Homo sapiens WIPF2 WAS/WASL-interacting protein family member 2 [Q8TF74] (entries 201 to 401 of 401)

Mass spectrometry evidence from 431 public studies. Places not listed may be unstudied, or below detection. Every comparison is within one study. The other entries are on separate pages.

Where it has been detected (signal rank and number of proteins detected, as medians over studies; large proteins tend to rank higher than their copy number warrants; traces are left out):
T24 cells: #3400 of 5700 (3 studies, 1200 to 3700)
NIH:OVCAR-3 cells: #3200 of 4900 (1 study)
aortic smooth muscle cells: #3300 of 5300 (1 study)
foreskin fibroblasts: #3800 of 7200 (1 study)
Hs 578T cells: #3400 of 5500 (1 study)
gastric cancer cell lines: #4000 of 7500 (1 study)
NCI-H660 cells: #4500 of 9500 (1 study)
HEK293 cells: #3900 of 7100 (24 studies, middle half 3200 to 4100)
A549-hACE2 cells: #3800 of 6700 (1 study)
pericytes (Homo sapiens with Human immunodeficiency virus 1 with Severe acute respiratory syndrome coronavirus 2): #3700 of 6500 (1 study)
Merkel cell carcinoma xenograft tumor (Homo sapiens with Mus musculus): #4800 of 11000 (1 study)
KM12C cells: #3800 of 6800 (1 study)
fibroblasts (Homo sapiens with Murine respirovirus): #4000 of 7300 (1 study)
Capan-2 cells: #3300 of 4900 (1 study)
MDA-MB-231 cells: #3700 of 6500 (12 studies, middle half 2900 to 3900)
1321N1 cells: #4800 of 11000 (1 study)
PSN1 cells: #4400 of 8900 (1 study)
A549-hACE2 cells (Homo sapiens with Severe acute respiratory syndrome coronavirus 2): #3800 of 6700 (1 study)
cultured breast cell line: #3900 of 6900 (1 study)
granulosa cells: #3600 of 5700 (1 study)
GAMG cells: #4000 of 7400 (1 study)
proximal tubular epithelial cells: #3800 of 6400 (1 study)
fibroblasts: #4000 of 7300 (1 study)
skin organoid epidermis: #4000 of 7100 (1 study)
KM12SM cells: #3900 of 6700 (1 study)
SaOS-2 cells: #4000 of 7000 (1 study)
pancreatic tumor: #4300 of 8200 (2 studies, 3300 to 5300)
MEL202 R625G-DEG cells: #4200 of 7900 (1 study)
HCT116 cells: #4000 of 7000 (12 studies, middle half 3800 to 4100)
colon cancer cells: #3700 of 6100 (1 study)
SW1463 cells: #4500 of 8600 (1 study)
HMC3 cells: #4400 of 8200 (1 study)
gingival fibroblasts (Homo sapiens with Human alphaherpesvirus 1): #3500 of 5200 (1 study)
A431 cells: #4400 of 8000 (2 studies, 4000 to 4700)
KCNR cells: #4600 of 8700 (1 study)
pancreatic stroma: #3600 of 5300 (1 study)
HFFF2 cells: #4000 of 6700 (1 study)
cerebral organoids: #4200 of 7200 (4 studies, 1700 to 4600)
NCI-H292 cells: #3800 of 6000 (1 study)
U-87 MG cells: #4400 of 7900 (2 studies, 4300 to 4500)
Mast97 cells: #4700 of 8700 (1 study)
COR-L24 cells: #4600 of 8500 (1 study)
MDA-MB-231-LM2 cells: #3800 of 5600 (1 study)
MAST109 cells: #4700 of 8700 (1 study)
metastatic pancreatic ductal adenocarcinoma tumor: #4200 of 7000 (1 study)
hESC-derived organoids: #4300 of 7200 (1 study)
cholangiocytes: #4400 of 7500 (1 study)
T47D cells: #3900 of 5900 (3 studies, 2500 to 4000)
Flp-In 293 cells: #4400 of 7700 (1 study)
LS174T cells: #3900 of 6000 (1 study)
LNCaP cells: #4500 of 7800 (2 studies, 4200 to 4800)
HEK293 Flp-In cells: #4700 of 8400 (1 study)
VCaP cells: #4000 of 6300 (2 studies, 3300 to 4800)
blastocyst: #3900 of 5800 (1 study)
pericytes: #4100 of 6500 (1 study)
SK-N-BE(2) cells: #4200 of 6800 (2 studies, 4100 to 4400)
SW480 cells: #4300 of 6900 (7 studies, 2200 to 5500)
double-positive cells: #3900 of 5800 (1 study)
enteroids: #4100 of 6300 (1 study)
HAP1 cells: #4500 of 7200 (7 studies, 3200 to 5900)
kidney cortex: #4100 of 6200 (1 study)
hTERT RPE-1 cells: #4600 of 7800 (2 studies, 4000 to 5300)
neurons: #4000 of 5800 (1 study)
glioma stem cells: #4900 of 8500 (2 studies, 3200 to 6600)
liver sinusoidal endothelial cells: #4400 of 6800 (1 study)
T-REx-293 cells: #4500 of 7100 (2 studies, 3500 to 5400)
K562 cells: #4500 of 6900 (3 studies, 1300 to 4600)
osteosarcoma cells: #4500 of 7100 (1 study)
BE(2)-C cells: #4700 of 7400 (1 study)
RC-K8 cells: #4800 of 7800 (1 study)
LS1034 cells: #4800 of 7900 (1 study)
colorectal cancer organoids: #4300 of 6200 (1 study)
cervical squamous cell carcinoma cells: #4300 of 6300 (1 study)
NCI-H1568 cells: #4600 of 7200 (1 study)
PC-3 cells: #4800 of 7500 (4 studies, 3400 to 5100)
Flp-In T-REx 293 cells: #5000 of 8300 (1 study)
prostate cancer organoids: #4600 of 7100 (1 study)
fibroblasts (Homo sapiens with human cytomegalovirus): #4500 of 6600 (1 study)
synovial membrane: #4600 of 7000 (1 study)
cardiac organoids: #4500 of 6600 (1 study)
D283 Med cells: #5400 of 9600 (1 study)
NCI-H1975 cells: #5000 of 7900 (1 study)
osteoblasts: #4900 of 7100 (1 study)
Ewing sarcoma cells: #5000 of 7300 (1 study)
Huh7 cells (Homo sapiens with Severe acute respiratory syndrome coronavirus 2): #5200 of 7600 (1 study)
valve interstitial cells: #5300 of 7600 (1 study)
BLM cells: #5300 of 7700 (1 study)
SU.86.86 cells: #5500 of 7900 (1 study)
SK-MEL-28 cells: #6400 of 11000 (1 study)
HT-1080 cells: #6200 of 8900 (1 study)

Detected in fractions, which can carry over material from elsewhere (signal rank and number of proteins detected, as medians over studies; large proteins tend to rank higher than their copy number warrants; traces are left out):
retina, RIPA buffer extract: #280 of 4600 (1 study)
hippocampus, RIPA buffer extract: #290 of 4200 (1 study)
retina, lysis buffer extract: #390 of 4400 (1 study)
hippocampus, lysis buffer extract: #900 of 4300 (1 study)

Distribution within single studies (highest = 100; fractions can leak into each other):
kidney cancer cell lines 100, large intestine cancer cell lines 81, pancreas cancer cell lines 76, central nervous system cancer cell lines 74, down to haematopoietic and lymphoid cancer cell lines 42
SK-BR-3 cells 100, HCC1954 cells 47, HCC70 cells 45, HCC1937 cells 44, down to BT-549 cells 34
G-361 cells 100, SK-MEL-1 cells 66, SH-4 cells 33, A375 cells 29, down to RPMI-7951 cells 5
TT cells 100, COR-L24 cells 65, SU.86.86 cells 26, KYSE-270 cells 16
SK-BR-3 cells membranes 100
CAL-33 cells 100, SK-N-AS cells 68, HEK293T cells 48, Jurkat cells 5
Hep3B cells 100, PLC/PRF/5 cells 88, SNU-387 cells 84, PH5CH hepatocytes 76, down to SNU-182 cells 34
A431 cells 100, NCI-H2030 cells 83, NCI-H1975 cells 55, MCF7 cells 53, down to Jurkat cells 13
HPAC cells 100, SW1990 cells 82, PANC-1 cells 74, Panc 10.05 cells 72, down to AsPC-1 cells 57
Hep3B cells 100, PLC/PRF/5 cells 88, SNU-387 cells 82, PH5CH cells 75, down to PH5CM-LTb1 cells 18
CaOV3 cells 100, IGROV1 cells 80, JHOC-5 cells 74, KURAMOCHI cells 68, down to ES-2 cells 26
fractions of neural stem cells: cytosol 100, whole 89, nucleus 40

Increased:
vemurafenib (24 h) vs untreated [human A375 melanoma cells]: 1.5x (n=3)
TGS1 knockdown vs control shRNA [human acute myeloid leukaemia cells]: 1.6x (n=3)
term vs second trimester gestation [extracellular vesicles isolated from human amniotic fluid]: 2x (n=6)
SARS-CoV-2 infection (24 h) vs mock [human Calu-3 cells]: 1.4x (n=3)
conversion into adipocyte-like cells vs non-converted fibroblasts [normal human dermal fibroblasts cultured in vitro]: 3.8x (n=6)
doxycycline-induced EWSR1-ERG knockdown vs untreated [human EW-3 Ewing sarcoma cells with doxycycline-inducible EWSR1-ERG shRNA]: 2.2x (n=3)
gefitinib-resistant HCC827/GR vs parental HCC827 [human HCC827 lung adenocarcinoma cells]: 1.8x (n=3)
HNF4A DNA-binding domain deletion vs wild type, at day 16 [immature hepatocytes (day 16 of differentiation) derived from human embryonic stem cells]: quantified only in Day 16 DBD mutant (n=4)
50 µM mitragynine (24 h) vs DMSO vehicle [human HT-29 colorectal adenocarcinoma cells]: 1.6x (n=5)
day 8 vs day 0 of neuronal differentiation [H9 human embryonic stem cells differentiating into induced neurons by NGN2 induction]: 1.4x (n=2)
day 10 vs day 0 of neuronal differentiation [H9 human embryonic stem cells differentiating into induced neurons by NGN2 induction]: 1.4x (n=2)
day 12 vs day 0 of neuronal differentiation [H9 human embryonic stem cells differentiating into induced neurons by NGN2 induction]: 1.4x (n=2)
iPSC 201B7 vs parental dermal fibroblasts [human induced pluripotent stem cells 201B7 vs human dermal fibroblasts HDF1388 in culture]: 1.6x (n=3)
day 10 of neuronal differentiation vs undifferentiated iPSCs [human KOLF2.1J iPSCs differentiated into neurons in culture]: 2.1x (n=5)
day 14 of neuronal differentiation vs undifferentiated iPSCs [human KOLF2.1J iPSCs differentiated into neurons in culture]: 2.2x (n=5)
day 21 of neuronal differentiation vs undifferentiated iPSCs [human KOLF2.1J iPSCs differentiated into neurons in culture]: 2.1x (n=5)
day 28 of neuronal differentiation vs undifferentiated iPSCs [human KOLF2.1J iPSCs differentiated into neurons in culture]: 1.9x (n=5)
basal-out suspension culture vs Matrigel culture, both in differentiation medium for 6 days [human jejunal enteroids derived from adult stem cells]: 1.6x (n=4)
apical-out suspension culture vs Matrigel culture, both in differentiation medium for 6 days [human jejunal enteroids derived from adult stem cells]: 2x (n=4)
day 15 of differentiation vs day 0, wild type [human LUHMES cells differentiated towards neurons in culture]: 3x (n=3)
doxycycline-induced expanded PABPN1 (Ala16) vs vehicle [cytosolic fraction of human MB135 myoblasts with inducible PABPN1 Ala16]: 2.2x (n=3)
FGF2 (24 h) vs control [human MCF-7 breast cancer cells]: 1.6x (n=3)
radioresistant vs parental (radiosensitive) [human MDA-MB-231 triple-negative breast cancer cells]: 2.1x (n=3)
EZH2 inhibitor vs DMSO [human OCI-Ly18 diffuse large B cell lymphoma cells]: 1.6x (n=4)
3 nM carfilzomib (16 h) vs DMSO [human OPM2 multiple myeloma cells]: 2x (n=3)
day 59 duct-like organoids vs day 13 pancreatic progenitors [pancreatic cells differentiated in vitro from human embryonic stem cell line HUES8]: 1.6x (n=3)
day 3 vs day 0 of neuronal induction, 2D culture [human ReNcell neural stem cells differentiated into neurons]: 1.6x (n=2)
day 8 vs day 0 of neuronal induction, 2D culture [human ReNcell neural stem cells differentiated into neurons]: 2x (n=2)
day 18 vs day 0 of neuronal induction, 2D culture [human ReNcell neural stem cells differentiated into neurons]: 1.6x (n=2)
differentiated vs undifferentiated, wild type [human SH-SY5Y neuroblastoma cells]: 1.6x (n=3)
FT671 vs DMSO, undifferentiated [human SH-SY5Y neuroblastoma cells]: 1.5x (n=3)
differentiation for 10 days vs undifferentiated, wild type [human SH-SY5Y neuroblastoma cells]: 1.6x (n=3)
MZ1-resistant vs parental [human SUM159 breast cancer cells]: quantified only in MZ1-resistant (n=4)

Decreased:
PeS-9 (4 µM, 4 h) vs DMSO vehicle [human 22Rv1 prostate cancer cells]: 1.7x (n=3)
PeS-9 (4 µM, 48 h) vs DMSO vehicle [human 22Rv1 prostate cancer cells]: 2.1x (n=3)
22Rv1 prostate cancer cells vs benign RWPE-1 cells, both in MEM [human 22Rv1 prostate cancer cells vs human RWPE-1 benign prostate epithelial cells]: 1.7x (n=3)
doxycycline-induced EWSR1-FLI1 knockdown vs untreated [human CHLA-10 Ewing sarcoma cells with doxycycline-inducible EWSR1-FLI1 shRNA]: 1.7x (n=3)
cortical organoids (IDMA medium) vs undifferentiated iPSCs [10-week cortical organoids differentiated from human induced pluripotent stem cells vs human induced pluripotent stem cells (UCLiOO017-A-1 line)]: 6.7x (n=3)
Barrett's esophagus vs normal esophagus [esophageal biopsies from humans]: 2x (n=5)
hypoxia (1% O2, 1 week) vs normoxia (21% O2) [human HEK293 wild-type cells]: 1.5x (n=3)
PSTK knockout vs wild type, both treated with BSO [human HT-1080 cells]: 2.2x (n=5)
H1N1 (MOI 5, 5 days) vs mock infection [human iPSC-derived (KOLF2.1J) neurons differentiated for 21 days]: 1.6x (n=3)
HSV-1 (MOI 0.1, 5 days) vs mock infection [human iPSC-derived (KOLF2.1J) neurons differentiated for 21 days]: 3.8x (n=3)
HSV-1 (MOI 1, 5 days) vs mock infection [human iPSC-derived (KOLF2.1J) neurons differentiated for 21 days]: 7x (n=3)
HSV-1 (MOI 5, 5 days) vs mock infection [human iPSC-derived (KOLF2.1J) neurons differentiated for 21 days]: 4.6x (n=3)
day 7 of differentiation vs day 0 iPSCs [human Ff-I01 iPSCs differentiated into hepatocyte-like cells in 2D culture]: 1.5x (n=3)
imatinib-resistant ImR vs parental K562, both drug-free [human K562 chronic myeloid leukemia cells and their imatinib-resistant derivative ImR]: 2.3x (n=4)
LNCaP prostate cancer cells vs benign RWPE-1 cells, both in MEM [human LNCaP prostate cancer cells vs human RWPE-1 benign prostate epithelial cells]: 2.5x (n=3)
co-culture with neural progenitor cells vs spheroids alone [human MCF-7 breast cancer cells FACS-sorted from 3D spheroids]: 1.6x (n=4)
day 120 vs day 40 in hSYN1::dTomato+ neurons [hSYN1::dTomato-positive cells FACS-sorted from telencephalic organoids grown from human H9 dual reporter stem cells]: 1.4x (n=3)
5 uM brequinar (24 h) vs DMSO [human PaTu-8902 pancreatic cancer cells]: 1.3x (n=3)
500 nM brequinar (7 days) vs DMSO [human PaTu-8902 pancreatic cancer cells]: 1.6x (n=3)
5 uM brequinar (7 days) vs DMSO [human PaTu-8902 pancreatic cancer cells]: 1.5x (n=3)
PC3 prostate cancer cells vs benign RWPE-1 cells, both in MEM [human PC3 prostate cancer cells vs human RWPE-1 benign prostate epithelial cells]: 1.5x (n=3)
KSFM vs MEM culture medium in RWPE-1 cells [human RWPE-1 benign prostate epithelial cells]: 2.1x (n=3)
SW620 vs SW480 cells [human SW620 colorectal adenocarcinoma cells vs human SW480 colorectal adenocarcinoma cells]: 2.2x (n=3)

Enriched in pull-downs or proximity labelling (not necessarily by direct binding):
anti-p62 immunoprecipitation vs IgG control, trisomy 13 cells with bafilomycin A1 [immunoprecipitates from human HCT116 colon carcinoma cells]: 8.8x (n=4)
HA-miniTurboID-DPP9 S730A pull-down vs cells without bait, both with thapsigargin [streptavidin pull-downs of biotinylated proteins from human HEK293 DPP9 knockout Flp-In T-REx cells]: 11x (n=2)
wild-type SGTA-BioID2 vs Myc-BioID2 [streptavidin pull-downs of biotinylated proteins from SGTA-knockout human HepG2 cells expressing BioID2 fusions]: 2.1x (n=3)
substrate-binding mutant SGTA-BioID2 vs Myc-BioID2 [streptavidin pull-downs of biotinylated proteins from SGTA-knockout human HepG2 cells expressing BioID2 fusions]: 2.3x (n=3)
BirA-YAP pull-down vs BirA empty [streptavidin BioID pull-downs from human LX-2 hepatic stellate cells]: 4.8x (n=3)

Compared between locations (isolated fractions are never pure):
late vs early endosomes, infected without amphotericin B [Homo sapiens A549 cells]: 1.8x lower (n=3)
isolated cerebral vessels vs bulk cortical tissue [cortical brain tissue of healthy adult humans]: 6.2x lower (n=4)
FOXJ1-positive vs FOXJ1-negative epithelium [laser-microdissected epithelial cells from human fallopian tube lesions and high-grade serous carcinoma]: 1.8x lower (n=25)
HCT116 vs HCT15 cells, both with BSA vehicle [Homo sapiens]: 1.6x lower (n=6)
HT-29 cells vs iPSCs [Homo sapiens]: 1.3x higher (n=3)
neurites vs somata, wild-type ZNF804A [Homo sapiens iPSC-derived cortical neurons]: 1.7x higher (n=5)
CD44-negative GLAST-negative oligodendrocyte-like cells vs CD44-positive GLAST-positive astrocyte-like cells [sorted cells of the IDH1-mutant astrocytoma-derived line LGG275 after growth factor withdrawal]: 2.2x lower (n=3)
nucleus vs whole cell input [human neural stem cells]: 1.8x lower (n=4)
nucleus vs cytosol [human neural stem cells]: 2.3x lower (n=4)
PC3 vs 22RV1 cells, both vehicle controls in full medium [Homo sapiens]: 3.4x lower (n=2)

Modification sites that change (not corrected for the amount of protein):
S155 phosphorylation (Q8TF74): 10% serum (10 min) vs untreated [human cardiac myocytes (HCM) in culture]: 2.5x lower (n=4)
S155 phosphorylation (Q8TF74): 10% serum (10 min) vs untreated [human HaCaT cells]: 3.3x higher (n=4)
S155 phosphorylation (Q8TF74): glucagon vs vehicle [human hepatocellular carcinoma cells, phosphopeptide-enriched]: 30x higher (n=4)
S155 phosphorylation (Q8TF74): DYRK1B-SFB overexpression (doxycycline, 36 h) vs DYRK1B control line [human RPE1 epithelial cells]: 1.4x higher (n=2)
S197 phosphorylation (Q8TF74): DYRK1B-SFB overexpression (doxycycline, 36 h) vs DYRK1B control line [human RPE1 epithelial cells]: 1.9x lower (n=2)
S235 phosphorylation (Q8TF74): 30 min anti-IgM stimulation vs unstimulated, both with DMSO solvent [human BL-2 Burkitt lymphoma cells]: 1.4x higher (n=2)
S235 phosphorylation (Q8TF74): CRP-XL (10 µg/ml, 5 min) vs resting [washed blood platelets from healthy adult volunteers]: 1.7x lower (n=5)
S235 phosphorylation (Q8TF74): 10% serum (10 min) vs untreated [human HaCaT cells]: 1.5x lower (n=4)
S235 phosphorylation (Q8TF74): 10% serum (10 min) vs untreated [human ML-1 cells]: 1.9x lower (n=4)
S235 phosphorylation (Q8TF74): vvDD-IL2 vaccinia virus infection vs mock [human PANC-1 pancreatic carcinoma cells]: 1.4x higher (n=4)
S235 phosphorylation (Q8TF74): 4 days vs 0 min of differentiation [human pluripotent stem cells differentiating into cerebral organoids]: 1.3x lower (n=4)
S235 phosphorylation (Q8TF74): LB-100 (4 µM, 12 h) vs untreated [human SW-480 colorectal adenocarcinoma cells]: 1.9x higher (n=4)
S235 phosphorylation (Q8TF74): hypoxia and glucose deprivation vs normoxia and glucose-replete [human T24 bladder cancer cells]: 2.3x higher (n=3)
S266 phosphorylation (Q8TF74): 30 min anti-IgM stimulation vs unstimulated, both with DMSO solvent [human BL-2 Burkitt lymphoma cells]: 1.8x higher (n=2)
S267 phosphorylation (Q8TF74): 10% serum (10 min) vs untreated [human BT-474 cells]: 1.6x higher (n=4)
S267 phosphorylation (Q8TF74): 10% serum (10 min) vs untreated [human cardiac myocytes (HCM) in culture]: 1.7x higher (n=4)
S267 phosphorylation (Q8TF74): 10% serum (10 min) vs untreated [human DLD-1 cells]: 2.5x higher (n=4)
S267 phosphorylation (Q8TF74): 10% serum (10 min) vs untreated [human HaCaT cells]: 2.8x higher (n=4)
S282 phosphorylation (Q8TF74): 8 days vs 0 min of differentiation [human pluripotent stem cells differentiating into cerebral organoids]: 1.4x higher (n=4)
S282 phosphorylation (Q8TF74): MRTX1257 (72 h) vs DMSO [human SW837 colorectal cancer cells]: 1.6x higher (n=4)
S385 phosphorylation (Q8TF74): Prostetin (250 nM, 1 h) vs DMSO, both stimulated with bFGF [human D425 medulloblastoma cells]: 1.4x higher (n=3)
S385 phosphorylation (Q8TF74): vvDD-IL2 vaccinia virus infection vs mock [human PANC-1 pancreatic carcinoma cells]: 1.3x lower (n=4)
S385 phosphorylation (Q8TF74): 8 days vs 0 min of differentiation [human pluripotent stem cells differentiating into cerebral organoids]: 1.4x higher (n=4)
S71 phosphorylation (Q8TF74): vvDD-IL2 vaccinia virus infection vs mock [human PANC-1 pancreatic carcinoma cells]: 1.7x higher (n=4)